Slc43a2 Large neutral amino acids transporter small subunit 4 in Mus musculus [Q8CGA3]

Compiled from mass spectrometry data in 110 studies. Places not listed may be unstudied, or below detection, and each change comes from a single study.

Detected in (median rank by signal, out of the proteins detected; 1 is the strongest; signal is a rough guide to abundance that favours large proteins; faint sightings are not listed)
  kidney	no. 1400 of 5100 (22 studies, middle half 1200 to 1700)
  small intestine	no. 1800 of 6900 (1 study)
  jejunum	no. 2100 of 7600 (2 studies, 1600 to 2600)
  cultured microglia	no. 2100 of 7000 (1 study)
  kidney tubules	no. 1900 of 6100 (2 studies, 1900 to 2000)
  small intestine epithelium	no. 1800 of 4200 (2 studies, 1700 to 1900)
  bone marrow-derived macrophages	no. 2600 of 6200 (8 studies, middle half 2100 to 3200)
  intestine	no. 2600 of 6000 (4 studies, 1300 to 2900)
  liver sinusoidal endothelial cells	no. 2800 of 6500 (1 study)
  splenic red pulp macrophages	no. 2900 of 6400 (1 study)
  glomerulus	no. 2300 of 4200 (3 studies, 860 to 4200)
  J774A.1 cells	no. 2900 of 5900 (1 study)
  IMG microglial cells	no. 3400 of 7700 (2 studies, 2500 to 4200)
  liver endothelial cells	no. 2500 of 4100 (1 study)
  peritoneal macrophages	no. 3200 of 6800 (1 study)
  Hoxb8-derived macrophages	no. 2800 of 5100 (2 studies, 2400 to 3200)
  ileum	no. 3100 of 6100 (1 study)
  brain	no. 3200 of 6700 (10 studies, middle half 2800 to 4300)
  cultured hippocampal neurons	no. 2700 of 4400 (1 study)
  preosteoclasts	no. 3000 of 5600 (1 study)
  bone marrow inflammatory monocytes	no. 3300 of 6700 (1 study)
  liver-recruited macrophages	no. 2900 of 4600 (1 study)
  cerebellum	no. 3500 of 6600 (3 studies, 3500 to 3900)
  thalamus	no. 4300 of 8800 (1 study)
  brown adipose tissue	no. 3700 of 6300 (2 studies, 2700 to 4600)
  spinal cord macrophages	no. 4300 of 8400 (1 study)
  striatum	no. 4300 of 7800 (3 studies, 3500 to 4500)
  CD8+ T cells	no. 4200 of 7400 (2 studies, 4000 to 4300)
  N9 microglia	no. 3900 of 6300 (1 study)
  kidney glomerulus	no. 4700 of 8800 (1 study)
  lung	no. 4500 of 8200 (2 studies, 4500 to 4600)
  MIN6 cells	no. 4600 of 8300 (1 study)
  RAW264.7 cells	no. 4100 of 6200 (1 study)
  gonadal white adipocytes	no. 4600 of 7600 (1 study)
  BV-2 cells	no. 4700 of 8100 (1 study)
  liver	no. 4600 of 7600 (4 studies, 3700 to 5100)
  hypothalamus	no. 4300 of 6300 (3 studies, 3600 to 4400)
  cortical astrocytes	no. 4400 of 6500 (1 study)
  intestinal epithelial cells	no. 4700 of 7300 (1 study)
  cerebral cortex	no. 5000 of 7900 (2 studies, 4000 to 6000)
  spleen	no. 5100 of 8100 (3 studies, 3500 to 5400)
  microglia	no. 5100 of 7800 (2 studies, 4000 to 6300)

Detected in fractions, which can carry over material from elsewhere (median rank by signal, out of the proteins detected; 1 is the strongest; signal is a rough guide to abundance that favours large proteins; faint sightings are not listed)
  intestine, integral membranes	no. 340 of 1900 (1 study)
  bone marrow-derived macrophages, phagosomes	no. 410 of 2100 (1 study)

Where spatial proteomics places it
  plasma membrane	liver, E14TG2a cells

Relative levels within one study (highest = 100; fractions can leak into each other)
  kidney 100, brain 18, liver 5
  kidney 100, spleen 1
  cultured microglia 100, BV-2 cells 12, microglia 2
  kidney 100, brain 23, liver 22

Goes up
  anti-CD40 + IL-4 (40 h) vs naive [B cells purified from lymph nodes of adult C57BL/6 mice]: 2.1-fold (n=3)
  Compound 27 Elovl1 inhibitor (5 days) vs vehicle [cytoplasmic fraction of bone marrow cells from INR leukemic mice co-cultured with bone marrow endothelial cells]: 1.8-fold (n=3)
  Compound 27 Elovl1 inhibitor (7 days) vs vehicle [membrane fraction of bone marrow cells from INR leukemic mice co-cultured with bone marrow endothelial cells]: 1.7-fold (n=3)
  LPS plus dexamethasone vs LPS alone (24 h) [bone marrow-derived macrophages differentiated in vitro with M-CSF from C57BL/6J mice]: 2-fold (n=4)
  4 weeks vs 1 week of age [brain of C57BL/6J mice]: 2.2-fold (n=9)
  germline Ucp1 knockout vs wild type [brown adipose tissue of adult mice]: 1.4-fold (n=8)
  48 h vs 0 h [mouse embryonic stem cell-derived gastruloids]: 2.7-fold (n=3)
  medium from Atg7 knockout adipocytes vs medium from wild type adipocytes, both on high-fat diet [medium conditioned for 24 h by gonadal white adipose tissue adipocytes from high-fat-diet-fed mice]: 2.2-fold (n=4)
  4 weeks vs 1 week of age [kidney of C57BL/6J mice]: 5.1-fold (n=10)
  AML1-ETO-driven vs MLL-AF9-driven leukemia [leukemia stem cell-enriched GFP+Kit+ bone marrow cells from mice transplanted with LSK cells transduced with an oncogene]: 3.6-fold (n=4)
  CCl4 vs olive oil control [liver of male C57BL/6 mice]: 1.4-fold (n=3)
  hepatocyte Tsc1 knockout with RagA GTP vs wild type [livers of adult female mice after 24 h fasting]: 1.6-fold (n=4)
  IL-4 vs untreated [cultured primary mouse mast cells]: quantified only in IL-4 (n=4)
  IgE and IL-4 vs untreated [cultured primary mouse mast cells]: quantified only in IgE + IL-4 (n=4)
  IgE and IL-33 vs untreated [cultured primary mouse mast cells]: quantified only in IgE + IL-33 (n=4)
  IL-4 and IL-33 vs untreated [cultured primary mouse mast cells]: quantified only in IL-4 + IL-33 (n=4)
  IgE, IL-4 and IL-33 vs untreated [cultured primary mouse mast cells]: quantified only in IgE + IL-4 + IL-33 (n=4)

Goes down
  Myc knockout vs control [splenic follicular B cells from mice, sorted and activated in culture with anti-IgM and IL-4 for 24 h]: quantified only in Control (n=3)
  anti-IgM (40 h) vs naive [B cells purified from lymph nodes of adult C57BL/6 mice]: 2.9-fold (n=3)
  anti-IgM + anti-CD40 (40 h) vs naive [B cells purified from lymph nodes of adult C57BL/6 mice]: 6-fold (n=3)
  LPS (10 ng/ml, 24 h) vs untreated [bone marrow-derived macrophages differentiated in vitro with M-CSF from C57BL/6J mice]: 1.8-fold (n=4)
  CD3/CD28 activation for 24 h vs non-stimulated, empty vector [primary CD4+ T cells from mice transduced with an empty vector]: 1.9-fold (n=4)
  CD3/CD28 activation for 48 h vs non-stimulated, empty vector [primary CD4+ T cells from mice transduced with an empty vector]: 1.5-fold (n=4)
  CD3/CD28 stimulation for 48 h vs not stimulated, Foxk1 knockout [CD8+ T cells from wild-type mice]: 1.6-fold (n=4)
  wild-type C. rodentium-attached cells (6 dpi) vs uninfected [EpCAM+ colonic epithelial cells sorted from distal colon of C57BL/6 mice]: 1.4-fold (n=3)
  LPS (24 h) vs untreated, in wild type cells [immortalized adult-derived mouse microglial (IMG) cells]: 1.7-fold (n=3)
  unilateral ureteral obstruction vs sham operation [kidney of adult mice]: 1.7-fold (n=5)
  30% caloric restriction vs ad libitum feeding, both with vehicle [kidney of adult male C57Bl6 mice]: quantified only in ad libitum (n=5)
  liver-specific Uox knockout vs control [kidney of mice with hepatocyte-specific Uox deletion and control mice]: 1.5-fold (n=6)
  MARCH1 overexpression vs control vector [cell-surface proteins captured from mouse M1 myeloid leukemia cells]: 1.9-fold (n=5)
  LPS vs untreated, in ROSA control knockout cells [RAW264.7-Dox-Cas9 mouse macrophage cells with Cas9 induced by doxycycline]: 2.8-fold (n=3)

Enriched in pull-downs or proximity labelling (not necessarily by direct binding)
  PSD95 intrabody-TurboID vs control TurboID, AppNL-G-F mice, 1 month [biotinylated proteins captured from hippocampal CA1 pyramidal neurons of mice]: 2.3-fold (n=4)
  photocatalyst CAT-S labeling vs no-catalyst control [streptavidin pull-downs of mitochondrial proximity-labeled proteins from dissociated kidney cells of healthy C57BL/6 mice]: 2.1-fold (n=3)

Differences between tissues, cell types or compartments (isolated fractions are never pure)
  cerebellum vs frontal cortex [Mus musculus]: 1.6-fold higher (n=8)
  kidney vs brain [Mus musculus]: 5.5-fold higher (n=2)
  kidney vs brain [Mus musculus]: 4.2-fold higher (n=2)
  kidney vs liver, ZT7 [Mus musculus nuclear extract]: 10-fold higher (n=3)
  liver vs brain [Mus musculus]: 4-fold lower (n=2)
  lung vs kidney [Mus musculus]: quantified only in kidney (n=3)
  epithelial cell-enriched fraction vs whole jejunum tissue [Mus musculus]: 2.4-fold higher (n=9)
  TIS vs parental cell lysate [Mus musculus T-cell blasts]: quantified only in CD4 TIS (n=3)
  exosomes vs parental cell lysate [Mus musculus T-cell blasts]: quantified only in CD8 exosomes (n=3)

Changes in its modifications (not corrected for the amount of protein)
  S274 phosphorylation (Q8CGA3): TrkC D240A;D242A knock-in vs wild type [cortex of 4-6 week-old mice]: 1.6-fold lower (n=4)
  S274 phosphorylation (Q8CGA3): TrkC D240A;D242A knock-in vs wild type [hippocampus of 4-week-old mice]: 1.4-fold lower (n=4)
  S297 phosphorylation (Q8CGA3): EPO vs untreated, wild-type JAK2 [mouse Ba/F3 pro-B cells expressing JAK2]: 1.8-fold lower (n=4)
  S297 phosphorylation (Q8CGA3): ruxolitinib and EPO vs EPO alone, wild-type JAK2 [mouse Ba/F3 pro-B cells expressing JAK2]: 1.6-fold higher (n=4)
  S297 phosphorylation (Q8CGA3): Fgfr2 lacking exon 18 vs full-length Fgfr2 [mouse NMuMG mammary epithelial cells stably expressing the indicated construct]: 1.6-fold lower (n=4)
  S552 phosphorylation (Q8CGA3): long-acting glucagon analogue vs vehicle, chow diet [liver of mice]: 1.9-fold lower (n=4)